Title: GDP-mannose

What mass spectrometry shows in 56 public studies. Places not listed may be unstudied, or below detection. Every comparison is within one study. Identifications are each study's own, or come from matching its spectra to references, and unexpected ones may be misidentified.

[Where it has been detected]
• liver (Mus musculus) | 8 studies
• cultured cells (Synechococcus elongatus) | 3 studies
• larva (Danio rerio) | 2 studies
• fibroblasts (Homo sapiens) | 2 studies
• A549 cells (Homo sapiens) | 2 studies
• kidney (Mus musculus) | 2 studies
• infected red blood cells (Plasmodium falciparum with Homo sapiens) | 2 studies
• L1 larva (Caenorhabditis elegans) | 1 study
• pancreas (Homo sapiens) | 1 study
• keratinocytes (Homo sapiens) | 1 study
• melanoma cells (Homo sapiens) | 1 study
• BeWo cells (Homo sapiens) | 1 study
• induced neurons (Homo sapiens) | 1 study
• pluripotent stem cells (Homo sapiens) | 1 study
• HOG cells (Homo sapiens) | 1 study
• neutrophils (Homo sapiens) | 1 study
• A549 cells (Homo sapiens with Rickettsia parkeri) | 1 study
• amniotic fluid (Homo sapiens) | 1 study
• brain organoids (Homo sapiens) | 1 study
• cortical organoids (Homo sapiens) | 1 study
• U2OS cells (Homo sapiens) | 1 study
• pulmonary artery smooth muscle cells (Homo sapiens) | 1 study
• HEK293 cells (Homo sapiens) | 1 study
• iPSC-derived cardiomyocytes (Homo sapiens) | 1 study
• CAR-T cells (Homo sapiens) | 1 study
• HEK293T cells (Homo sapiens) | 1 study
• cerebellum (Homo sapiens) | 1 study
• lymphoblastoid cell lines (Homo sapiens) | 1 study
• neural progenitor cells (Homo sapiens) | 1 study
• iPSC-derived forebrain neurons (Homo sapiens) | 1 study
• iPSC-derived forebrain excitatory neurons (Homo sapiens) | 1 study
• NIH-3T3 cells (Mus musculus) | 1 study
• kidney cortex (Mus musculus) | 1 study
• podocytes (Mus musculus) | 1 study
• brown adipose tissue (Mus musculus) | 1 study
• tumor-infiltrating neutrophils (Mus musculus) | 1 study
• bone marrow-derived macrophages (Mus musculus) | 1 study
• macrophages (Mus musculus) | 1 study
• embryonic liver (Mus musculus) | 1 study
• embryonic cerebrospinal fluid (Mus musculus) | 1 study
• blood serum (Mus musculus) | 1 study
• brain (Mus musculus) | 1 study
• extensor digitorum longus muscle (Mus musculus) | 1 study
• soleus muscle (Mus musculus) | 1 study
• lung tumor-derived cell lines (Mus musculus) | 1 study
• 3T3-L1 cells (Mus musculus) | 1 study
• colon (Mus musculus) | 1 study
• gastrocnemius muscle (Rattus norvegicus) | 1 study
• heart (Rattus norvegicus) | 1 study
• liver (Rattus norvegicus) | 1 study
• white adipose tissue (Rattus norvegicus) | 1 study
• right atrium (Rattus norvegicus) | 1 study
• adult female worms (Schistosoma mansoni) | 1 study
• cultured cells (Trypanosoma brucei brucei) | 1 study
• gut (microbial community with Mus musculus) | 1 study

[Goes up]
• mouse 3T3-L1 cells | day 7 of differentiation vs day 0, control siRNA | 1.6× (n=3)
• bone marrow-derived macrophages from mice, cultured with L929-conditioned medium | JX06 vs no JX06, both LPS-primed and ATP-stimulated | 1.8× (n=4)
• colon tissue of TIGAR-floxed mice | intestinal epithelium-specific TIGAR knockout vs wild type, both with DSS | 3.4× (n=3)
• Synechococcus elongatus PCC 11801 cells grown at 1% CO2 | OgdA/SsaD succinate-producing strain vs wild type | 2.5× (n=3)
• Synechococcus elongatus PCC 11801 cells grown at 1% CO2 | OgdA/SsaD/PEPC succinate-producing strain vs wild type | 1.7× (n=3)
• human HOG oligodendroglioma cells expressing empty vector | BAY 2402234 vs DMSO, in empty-vector cells | 1.8× (n=8)
• P. falciparum II3 gna1-3xHA-loxP parasites in infected human red blood cells, schizont stage | rapamycin-induced PfGNA1 knockout vs DMSO control | 1.5× (n=4)
• human iPSC-derived forebrain excitatory neurons after 4 weeks of maturation | fragile X syndrome vs isogenic control | 13× (n=3)
• right atrial tissue of ex vivo Langendorff-perfused rat hearts | 25 min ischemia with 30 min reperfusion vs non-ischemic control | 4.6× (n=3)

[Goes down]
• mouse 3T3-L1 cells | Idh3b siRNA vs control siRNA, day 7 of differentiation | 2.1× (n=3)

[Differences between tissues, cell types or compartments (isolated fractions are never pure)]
• Mus musculus tissue homogenate supernatant | galea vs brain, day 3 post-infection | 17× lower (n=5)